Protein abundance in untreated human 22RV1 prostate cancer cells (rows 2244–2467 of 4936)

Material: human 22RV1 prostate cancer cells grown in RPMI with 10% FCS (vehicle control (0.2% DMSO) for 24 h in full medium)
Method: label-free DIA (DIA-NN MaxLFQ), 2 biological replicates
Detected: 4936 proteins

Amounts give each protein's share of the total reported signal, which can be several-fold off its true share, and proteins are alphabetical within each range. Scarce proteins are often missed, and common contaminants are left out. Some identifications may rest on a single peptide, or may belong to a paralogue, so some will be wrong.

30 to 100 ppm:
{"symbol": "AAAS", "name": "Aladin"}
{"symbol": "AACS", "name": "Acetoacetyl-CoA synthetase"}
{"symbol": "AAK1", "name": "AP2-associated protein kinase 1"}
{"symbol": "ABRAXAS2", "name": "BRISC complex subunit Abraxas 2"}
{"symbol": "AFG3L2", "name": "Mitochondrial inner membrane m-AAA protease component AFG3L2"}
{"symbol": "ALAD", "name": "Delta-aminolevulinic acid dehydratase"}
{"symbol": "ALDH7A1", "name": "Alpha-aminoadipic semialdehyde dehydrogenase"}
{"symbol": "ANK3", "name": "Ankyrin-3"}
{"symbol": "ANLN", "name": "Anillin"}
{"symbol": "ANP32B", "name": "Acidic leucine-rich nuclear phosphoprotein 32 family member B"}
{"symbol": "ANP32E", "name": "Acidic leucine-rich nuclear phosphoprotein 32 family member E"}
{"symbol": "AP1G1", "name": "AP-1 complex subunit gamma-1"}
{"symbol": "AP2M1", "name": "AP-2 complex subunit mu"}
{"symbol": "AP3S1", "name": "AP-3 complex subunit sigma-1"}
{"symbol": "APIP", "name": "Methylthioribulose-1-phosphate dehydratase"}
{"symbol": "APOOL", "name": "MICOS complex subunit MIC27"}
{"symbol": "ARCN1", "name": "Coatomer subunit delta"}
{"symbol": "ARL6IP5", "name": "PRA1 family protein 3"}
{"symbol": "ARL8B", "name": "ADP-ribosylation factor-like protein 8B"}
{"symbol": "ASL", "name": "Argininosuccinate lyase"}
{"symbol": "ATG5", "name": "Autophagy protein 5"}
{"symbol": "ATP6V0C", "name": "V-type proton ATPase 16 kDa proteolipid subunit c"}
{"symbol": "BABAM1", "name": "BRISC and BRCA1-A complex member 1"}
{"symbol": "BCKDHA", "name": "2-oxoisovalerate dehydrogenase subunit alpha, mitochondrial"}
{"symbol": "BCL2L1", "name": "Bcl-2-like protein 1"}
{"symbol": "BET1L", "name": "BET1-like protein"}
{"symbol": "BOD1L1", "name": "Biorientation of chromosomes in cell division protein 1-like 1"}
{"symbol": "C1D", "name": "Nuclear nucleic acid-binding protein C1D"}
{"symbol": "C1QTNF3", "name": "Complement C1q tumor necrosis factor-related protein 3"}
{"symbol": "C9orf40", "name": "Uncharacterized protein C9orf40"}
{"symbol": "CAPG", "name": "Macrophage-capping protein"}
{"symbol": "CARMIL2", "name": "Capping protein, Arp2/3 and myosin-I linker protein 2"}
{"symbol": "CBFB", "name": "Core-binding factor subunit beta"}
{"symbol": "CD63", "name": "CD63 antigen"}
{"symbol": "CDC40", "name": "Pre-mRNA-processing factor 17"}
{"symbol": "CDIPT", "name": "CDP-diacylglycerol--inositol 3-phosphatidyltransferase"}
{"symbol": "CENPV", "name": "Centromere protein V"}
{"symbol": "CFAP36", "name": "Cilia- and flagella-associated protein 36"}
{"symbol": "CGN", "name": "Cingulin"}
{"symbol": "CHMP3", "name": "Charged multivesicular body protein 3"}
{"symbol": "CIB1", "name": "Calcium and integrin-binding protein 1"}
{"symbol": "COMMD4", "name": "COMM domain-containing protein 4"}
{"symbol": "CPD", "name": "Carboxypeptidase D"}
{"symbol": "CPT1A", "name": "Carnitine O-palmitoyltransferase 1, liver isoform"}
{"symbol": "CRTC1", "name": "CREB-regulated transcription coactivator 1"}
{"symbol": "CWC27", "name": "Spliceosome-associated protein CWC27 homolog"}
{"symbol": "DBN1", "name": "Drebrin"}
{"symbol": "DESI1", "name": "Desumoylating isopeptidase 1"}
{"symbol": "DHRS1", "name": "Dehydrogenase/reductase SDR family member 1"}
{"symbol": "DHRS11", "name": "Dehydrogenase/reductase SDR family member 11"}
{"symbol": "DNAJC13", "name": "DnaJ homolog subfamily C member 13"}
{"symbol": "DRG2", "name": "Developmentally-regulated GTP-binding protein 2"}
{"symbol": "DUSP23", "name": "Dual specificity protein phosphatase 23"}
{"symbol": "DYNC1LI2", "name": "Cytoplasmic dynein 1 light intermediate chain 2"}
{"symbol": "EIF2AK2", "name": "Interferon-induced, double-stranded RNA-activated protein kinase"}
{"symbol": "EMG1", "name": "Ribosomal RNA small subunit methyltransferase NEP1"}
{"symbol": "ENPP4", "name": "Bis(5'-adenosyl)-triphosphatase ENPP4"}
{"symbol": "ERLIN2", "name": "Erlin-2"}
{"symbol": "F10", "name": "Coagulation factor X"}
{"symbol": "FADD", "name": "FAS-associated death domain protein"}
{"symbol": "FAM114A2", "name": "Protein FAM114A2"}
{"symbol": "FBLN1", "name": "Fibulin-1"}
{"symbol": "FECH", "name": "Ferrochelatase, mitochondrial"}
{"symbol": "FLOT2", "name": "Flotillin-2"}
{"symbol": "FN1", "name": "Fibronectin"}
{"symbol": "FN3K", "name": "Fructosamine-3-kinase"}
{"symbol": "FNTA", "name": "Protein farnesyltransferase/geranylgeranyltransferase type-1 subunit alpha"}
{"symbol": "FOXK2", "name": "Forkhead box protein K2"}
{"symbol": "FRRS1", "name": "Ferric-chelate reductase 1"}
{"symbol": "G6PD", "name": "Glucose-6-phosphate 1-dehydrogenase"}
{"symbol": "GAA", "name": "Lysosomal alpha-glucosidase"}
{"symbol": "GATD1", "name": "Glutamine amidotransferase-like class 1 domain-containing protein 1"}
{"symbol": "GHITM", "name": "Growth hormone-inducible transmembrane protein"}
{"symbol": "GMPPB", "name": "Mannose-1-phosphate guanylyltransferase catalytic subunit beta"}
{"symbol": "GOSR2", "name": "Golgi SNAP receptor complex member 2"}
{"symbol": "GPRIN1", "name": "G protein-regulated inducer of neurite outgrowth 1"}
{"symbol": "GSPT2", "name": "Eukaryotic peptide chain release factor GTP-binding subunit ERF3B"}
{"symbol": "H2AX", "name": "Histone H2AX"}
{"symbol": "HELLS", "name": "Lymphoid-specific helicase"}
{"symbol": "HEXA", "name": "Beta-hexosaminidase subunit alpha"}
{"symbol": "HMCES", "name": "Abasic site processing protein HMCES"}
{"symbol": "HNRNPUL2", "name": "Heterogeneous nuclear ribonucleoprotein U-like protein 2"}
{"symbol": "HSCB", "name": "Iron-sulfur cluster co-chaperone protein HscB"}
{"symbol": "IDH3B", "name": "Isocitrate dehydrogenase [NAD] subunit beta, mitochondrial"}
{"symbol": "IGF2BP2", "name": "Insulin-like growth factor 2 mRNA-binding protein 2"}
{"symbol": "ILKAP", "name": "Integrin-linked kinase-associated serine/threonine phosphatase 2C"}
{"symbol": "INTS13", "name": "Integrator complex subunit 13"}
{"symbol": "IPO9", "name": "Importin-9"}
{"symbol": "KIF11", "name": "Kinesin-like protein KIF11"}
{"symbol": "KPNA6", "name": "Importin subunit alpha-7"}
{"symbol": "LARS1", "name": "Leucine--tRNA ligase, cytoplasmic"}
{"symbol": "LIG3", "name": "DNA ligase 3"}
{"symbol": "LRRC40", "name": "Leucine-rich repeat-containing protein 40"}
{"symbol": "LSS", "name": "Lanosterol synthase"}
{"symbol": "LTA4H", "name": "Leukotriene A-4 hydrolase"}
{"symbol": "MAD2L1", "name": "Mitotic spindle assembly checkpoint protein MAD2A"}
{"symbol": "MAP3K5", "name": "Mitogen-activated protein kinase kinase kinase 5"}
{"symbol": "MED15", "name": "Mediator of RNA polymerase II transcription subunit 15"}
{"symbol": "MED27", "name": "Mediator of RNA polymerase II transcription subunit 27"}
{"symbol": "MED8", "name": "Mediator of RNA polymerase II transcription subunit 8"}
{"symbol": "METAP1", "name": "Methionine aminopeptidase 1"}
{"symbol": "MIA3", "name": "Transport and Golgi organization protein 1 homolog"}
{"symbol": "MMUT", "name": "Methylmalonyl-CoA mutase, mitochondrial"}
{"symbol": "MOGS", "name": "Mannosyl-oligosaccharide glucosidase"}
{"symbol": "MRGBP", "name": "MRG/MORF4L-binding protein"}
{"symbol": "MRM2", "name": "rRNA methyltransferase 2, mitochondrial"}
{"symbol": "MRPL10", "name": "Large ribosomal subunit protein uL10m"}
{"symbol": "MRPL19", "name": "Large ribosomal subunit protein bL19m"}
{"symbol": "MRPL37", "name": "Large ribosomal subunit protein mL37"}
{"symbol": "MRPL4", "name": "Large ribosomal subunit protein uL4m"}
{"symbol": "MRPL50", "name": "Large ribosomal subunit protein mL50"}
{"symbol": "MRPL57", "name": "Large ribosomal subunit protein mL63"}
{"symbol": "MRPS2", "name": "Small ribosomal subunit protein uS2m"}
{"symbol": "MRPS9", "name": "Small ribosomal subunit protein uS9m"}
{"symbol": "MTFP1", "name": "Mitochondrial fission process protein 1"}
{"symbol": "MTREX", "name": "Exosome RNA helicase MTR4"}
{"symbol": "MYBBP1A", "name": "Myb-binding protein 1A"}
{"symbol": "MYH11", "name": "Myosin-11"}
{"symbol": "MYO1C", "name": "Unconventional myosin-Ic"}
{"symbol": "NABP2", "name": "SOSS complex subunit B1"}
{"symbol": "NCOA3", "name": "Nuclear receptor coactivator 3"}
{"symbol": "NDUFS2", "name": "NADH dehydrogenase [ubiquinone] iron-sulfur protein 2, mitochondrial"}
{"symbol": "NEFL", "name": "Neurofilament light polypeptide"}
{"symbol": "NELFB", "name": "Negative elongation factor B"}
{"symbol": "NGDN", "name": "Neuroguidin"}
{"symbol": "NIBAN2", "name": "Protein Niban 2"}
{"symbol": "NIT1", "name": "Deaminated glutathione amidase"}
{"symbol": "NME3", "name": "Nucleoside diphosphate kinase 3"}
{"symbol": "NMT1", "name": "Glycylpeptide N-tetradecanoyltransferase 1"}
{"symbol": "NOL11", "name": "Nucleolar protein 11"}
{"symbol": "NOP2", "name": "28S rRNA (cytosine(4447)-C(5))-methyltransferase"}
{"symbol": "NOP9", "name": "Nucleolar protein 9"}
{"symbol": "NSDHL", "name": "Sterol-4-alpha-carboxylate 3-dehydrogenase, decarboxylating"}
{"symbol": "NSUN2", "name": "RNA cytosine C(5)-methyltransferase NSUN2"}
{"symbol": "NUP37", "name": "Nucleoporin Nup37"}
{"symbol": "OS9", "name": "Protein OS-9"}
{"symbol": "OTUD4", "name": "OTU domain-containing protein 4"}
{"symbol": "P4HTM", "name": "Transmembrane prolyl 4-hydroxylase"}
{"symbol": "PCBP3", "name": "Poly(rC)-binding protein 3"}
{"symbol": "PCYOX1", "name": "Prenylcysteine oxidase 1"}
{"symbol": "PES1", "name": "Pescadillo homolog"}
{"symbol": "PHACTR4", "name": "Phosphatase and actin regulator 4"}
{"symbol": "PI4KA", "name": "Phosphatidylinositol 4-kinase alpha"}
{"symbol": "PKN2", "name": "Serine/threonine-protein kinase N2"}
{"symbol": "PKP2", "name": "Plakophilin-2"}
{"symbol": "PLEKHA6", "name": "Pleckstrin homology domain-containing family A member 6"}
{"symbol": "POLDIP2", "name": "Polymerase delta-interacting protein 2"}
{"symbol": "POLR1D", "name": "DNA-directed RNA polymerases I and III subunit RPAC2"}
{"symbol": "POMK", "name": "Protein O-mannose kinase"}
{"symbol": "PPM1G", "name": "Protein phosphatase 1G"}
{"symbol": "PPP1CC", "name": "Serine/threonine-protein phosphatase PP1-gamma catalytic subunit"}
{"symbol": "PPP2R1B", "name": "Serine/threonine-protein phosphatase 2A 65 kDa regulatory subunit A beta isoform"}
{"symbol": "PPP2R5E", "name": "Serine/threonine-protein phosphatase 2A 56 kDa regulatory subunit epsilon isoform"}
{"symbol": "PRKACA", "name": "cAMP-dependent protein kinase catalytic subunit alpha"}
{"symbol": "PRKAR1A", "name": "cAMP-dependent protein kinase type I-alpha regulatory subunit"}
{"symbol": "PRR36", "name": "Proline-rich protein 36"}
{"symbol": "PSMG1", "name": "Proteasome assembly chaperone 1"}
{"symbol": "PTBP2", "name": "Polypyrimidine tract-binding protein 2"}
{"symbol": "PTBP3", "name": "Polypyrimidine tract-binding protein 3"}
{"symbol": "PTMA", "name": "Prothymosin alpha"}
{"symbol": "PTPRA", "name": "Receptor-type tyrosine-protein phosphatase alpha"}
{"symbol": "PYCR3", "name": "Pyrroline-5-carboxylate reductase 3"}
{"symbol": "RAB13", "name": "Ras-related protein Rab-13"}
{"symbol": "RAB21", "name": "Ras-related protein Rab-21"}
{"symbol": "RAB27A", "name": "Ras-related protein Rab-27A"}
{"symbol": "RACGAP1", "name": "Rac GTPase-activating protein 1"}
{"symbol": "RANBP3", "name": "Ran-binding protein 3"}
{"symbol": "RBMS2", "name": "RNA-binding motif, single-stranded-interacting protein 2"}
{"symbol": "RDH14", "name": "Retinol dehydrogenase 14"}
{"symbol": "RIC8A", "name": "Chaperone Ric-8A"}
{"symbol": "RNF220", "name": "E3 ubiquitin-protein ligase RNF220"}
{"symbol": "RPA1", "name": "Replication protein A 70 kDa DNA-binding subunit"}
{"symbol": "RPL37A", "name": "Large ribosomal subunit protein eL43"}
{"symbol": "RPP14", "name": "Ribonuclease P protein subunit p14"}
{"symbol": "RRP8", "name": "Ribosomal RNA-processing protein 8"}
{"symbol": "SAAL1", "name": "Protein SAAL1"}
{"symbol": "SBDS", "name": "Ribosome maturation protein SBDS"}
{"symbol": "SCYL1", "name": "N-terminal kinase-like protein"}
{"symbol": "SDHD", "name": "Succinate dehydrogenase [ubiquinone] cytochrome b small subunit, mitochondrial"}
{"symbol": "SEC23A", "name": "Protein transport protein Sec23A"}
{"symbol": "SERPINB8", "name": "Serpin B8"}
{"symbol": "SHROOM1", "name": "Protein Shroom1"}
{"symbol": "SMIM20", "name": "Small integral membrane protein 20"}
{"symbol": "SMTN", "name": "Smoothelin"}
{"symbol": "SNAP25", "name": "Synaptosomal-associated protein 25"}
{"symbol": "SNRNP40", "name": "U5 small nuclear ribonucleoprotein 40 kDa protein"}
{"symbol": "SQOR", "name": "Sulfide:quinone oxidoreductase, mitochondrial"}
{"symbol": "SRRT", "name": "Serrate RNA effector molecule homolog"}
{"symbol": "SSBP4", "name": "Single-stranded DNA-binding protein 4"}
{"symbol": "SSH3", "name": "Protein phosphatase Slingshot homolog 3"}
{"symbol": "STAT1", "name": "Signal transducer and activator of transcription 1-alpha/beta"}
{"symbol": "STK24", "name": "Serine/threonine-protein kinase 24"}
{"symbol": "STMN3", "name": "Stathmin-3"}
{"symbol": "STX6", "name": "Syntaxin-6"}
{"symbol": "SUCLA2", "name": "Succinate--CoA ligase [ADP-forming] subunit beta, mitochondrial"}
{"symbol": "SVIP", "name": "Small VCP/p97-interacting protein"}
{"symbol": "TDRKH", "name": "Tudor and KH domain-containing protein"}
{"symbol": "THNSL1", "name": "Threonine synthase-like 1"}
{"symbol": "THOC1", "name": "THO complex subunit 1"}
{"symbol": "TIMM17A", "name": "Mitochondrial import inner membrane translocase subunit Tim17-A"}
{"symbol": "TMEM263", "name": "Transmembrane protein 263"}
{"symbol": "TMEM97", "name": "Sigma intracellular receptor 2"}
{"symbol": "TP53BP1", "name": "TP53-binding protein 1"}
{"symbol": "TP53RK", "name": "EKC/KEOPS complex subunit TP53RK"}
{"symbol": "TRAPPC4", "name": "Trafficking protein particle complex subunit 4"}
{"symbol": "TSEN34", "name": "tRNA-splicing endonuclease subunit Sen34"}
{"symbol": "TSPYL4", "name": "Testis-specific Y-encoded-like protein 4"}
{"symbol": "TSR2", "name": "Pre-rRNA-processing protein TSR2 homolog"}
{"symbol": "TSSC4", "name": "U5 small nuclear ribonucleoprotein TSSC4"}
{"symbol": "UBE2Q1", "name": "Ubiquitin-conjugating enzyme E2 Q1"}
{"symbol": "UBR7", "name": "Putative E3 ubiquitin-protein ligase UBR7"}
{"symbol": "UFL1", "name": "E3 UFM1-protein ligase 1"}
{"symbol": "UNG", "name": "Uracil-DNA glycosylase"}
{"symbol": "USO1", "name": "General vesicular transport factor p115"}
{"symbol": "USP54", "name": "Ubiquitin carboxyl-terminal hydrolase 54"}
{"symbol": "VRK3", "name": "Serine/threonine-protein kinase VRK3"}
{"symbol": "VWA5B2", "name": "von Willebrand factor A domain-containing protein 5B2"}
{"symbol": "WDR36", "name": "WD repeat-containing protein 36"}
{"symbol": "XPO4", "name": "Exportin-4"}
{"symbol": "YES1", "name": "Tyrosine-protein kinase Yes"}
{"symbol": "ZC2HC1A", "name": "Zinc finger C2HC domain-containing protein 1A"}
{"symbol": "ZC3H15", "name": "Zinc finger CCCH domain-containing protein 15"}
{"symbol": "ZNF326", "name": "DBIRD complex subunit ZNF326"}
{"symbol": "ZNHIT2", "name": "Zinc finger HIT domain-containing protein 2"}